**Rattus norvegicus DNA primase (Prim1)**

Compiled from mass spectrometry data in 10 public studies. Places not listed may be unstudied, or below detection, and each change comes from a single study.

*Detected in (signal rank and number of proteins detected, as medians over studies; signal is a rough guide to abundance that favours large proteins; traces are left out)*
* astrocytes | no. 1300 of 3700 (1 study)
* INS-1E cells | no. 1900 of 6300 (2 studies, 1200 to 2600)
* thymus | no. 1700 of 3800 (1 study)
* INS-1 cells | no. 2100 of 5000 (1 study)
* RCS cells | no. 1800 of 3400 (1 study)
* heart primordium | no. 2800 of 7200 (1 study)
* R28 cells | no. 2200 of 4200 (1 study)
* primitive heart tube | no. 3400 of 7100 (1 study)
* cultured neuronal cells | no. 4200 of 6300 (1 study)

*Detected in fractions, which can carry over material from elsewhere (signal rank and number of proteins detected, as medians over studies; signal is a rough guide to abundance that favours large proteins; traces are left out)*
* INS-1E cells, cytoplasm | no. 1700 of 6800 (1 study)

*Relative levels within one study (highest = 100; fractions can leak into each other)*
* fractions of INS-1E cells: cytoplasm 100, whole 51, membranes 22, nucleus 18

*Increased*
* colonic epithelial cells isolated from male Wistar Munich rats; bile acid diet (1% w/w, 10 days) vs control diet: 1.3-fold (n=5)

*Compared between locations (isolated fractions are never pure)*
* Rattus norvegicus INS-1E cells; membrane fraction vs total lysate: 2.8-fold lower (n=3)
* Rattus norvegicus INS-1E cells; nucleus vs total lysate: 3-fold lower (n=3)